## At4g26650, HnRNP-like protein in Arabidopsis thaliana

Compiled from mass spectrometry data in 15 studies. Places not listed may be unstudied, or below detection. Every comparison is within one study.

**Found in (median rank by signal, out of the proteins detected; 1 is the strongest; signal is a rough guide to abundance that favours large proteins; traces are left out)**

seedling; #2500 of 5800 (5 studies, 980 to 3200)
root; #3400 of 6600 (3 studies, 460 to 4700)
shoot; #3000 of 5000 (2 studies, 2400 to 3700)
whole plant; #3400 of 4900 (3 studies, 2500 to 4800)

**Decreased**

carbon starvation vs control with carbon — Arabidopsis thaliana Col-0 plants — 2.6x (n=4)
carbon starvation vs control with carbon, in atg5 knockout — Arabidopsis thaliana plants — 7.5x (n=4)
nitrogen starvation vs control with nitrogen, in atg5 knockout — Arabidopsis thaliana plants — quantified only in atg5 control (n=4)
carbon starvation vs control with carbon, in atg7 knockout — Arabidopsis thaliana plants — 2x (n=4)

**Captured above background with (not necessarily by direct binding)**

GFP-AGO1 pull-down vs Col-0 (no GFP) control pull-down, both after 1 h at 37°C — anti-GFP pull-downs from Arabidopsis thaliana seedlings — quantified only in GFP-AGO1 bait (n=4)
MSIL2-HA pull-down vs Col-0 control pull-down — anti-HA pull-downs from Arabidopsis thaliana plants — quantified only in MSIL2-HA (n=2)

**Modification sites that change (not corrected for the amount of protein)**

K7 ubiquitination (K-ε-GG) (AT4G26650): dexamethasone (10 µM, 6 h, VND7 induction) vs mock, in VND7-VP16-GR line — 10-day-old Arabidopsis thaliana seedlings — 1.7x higher (n=4)
S294 phosphorylation (AT4G26650): phosphite vs phosphate-starved — Arabidopsis thaliana suspension cell cultures — 6x higher (n=3)
S294 phosphorylation (AT4G26650): phosphate vs phosphite — Arabidopsis thaliana suspension cell cultures — 11x lower (n=3)